# At5g24710 (Transducin/WD40 repeat-like superfamily protein) in Arabidopsis thaliana

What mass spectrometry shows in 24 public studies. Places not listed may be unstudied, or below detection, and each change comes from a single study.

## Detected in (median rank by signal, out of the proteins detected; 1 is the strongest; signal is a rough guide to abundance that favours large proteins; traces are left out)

• cell suspension culture  no. 1000 of 4800 (1 study)
• leaf epidermis  no. 1100 of 3700 (1 study)
• leaf epidermis (Arabidopsis thaliana with Fusarium graminearum)  no. 1200 of 3600 (1 study)
• root  no. 1800 of 7600 (3 studies, 1600 to 2200)
• cultured cells  no. 1600 of 3500 (3 studies, 1500 to 3000)
• leaf  no. 1900 of 4300 (1 study)
• seedling  no. 2100 of 4300 (5 studies, 1600 to 2600)
• shoot  no. 2700 of 6000 (3 studies, 2100 to 2800)
• whole plant  no. 2500 of 4500 (4 studies, 1900 to 3300)

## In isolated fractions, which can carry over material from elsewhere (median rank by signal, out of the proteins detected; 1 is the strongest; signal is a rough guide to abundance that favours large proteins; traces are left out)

• cultured cells, clathrin-coated vesicles  no. 260 of 3400 (1 study)
• shoot, thylakoids  no. 660 of 2600 (1 study)

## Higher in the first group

• Arabidopsis thaliana suspension cell cultures; phosphite vs phosphate-starved: 1.6-fold (n=4)

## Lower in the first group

• Arabidopsis thaliana Col-0 plants; carbon starvation vs control with carbon: 3.8-fold (n=4)
• Arabidopsis thaliana plants; carbon starvation vs control with carbon, in atg5 knockout: 2.4-fold (n=4)
• Arabidopsis thaliana plants; nitrogen starvation vs control with nitrogen, in atg5 knockout: 2.2-fold (n=4)
• Arabidopsis thaliana plants; carbon starvation vs control with carbon, in atg7 knockout: 3-fold (n=4); this study has 2 more such comparisons

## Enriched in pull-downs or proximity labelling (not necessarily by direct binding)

• anti-GFP pull-downs from 4-day-old Arabidopsis thaliana seedlings; TPLATE-GFP pull-down vs Col-0 control: 16000-fold (n=3)
• anti-GFP pull-downs from 5-day-old Arabidopsis thaliana seedlings; TML-GFP pull-down vs Col-0 control pull-down: 1200-fold (n=3)
• anti-GFP pull-downs from 5-day-old Arabidopsis thaliana seedlings; TML-AP-2μ-linker-GFP pull-down vs Col-0 control pull-down: 140-fold (n=3)
• streptavidin pull-downs from biotin-treated rhm1-1 mutant seedlings expressing TurboID-YFP-LTI6b vs streptavidin pull-downs from biotin-treated rhm1-1 mutant seedlings without TurboID construct; TurboID-YFP-LTI6b pull-down vs untagged rhm1-1 background: 12-fold (n=3)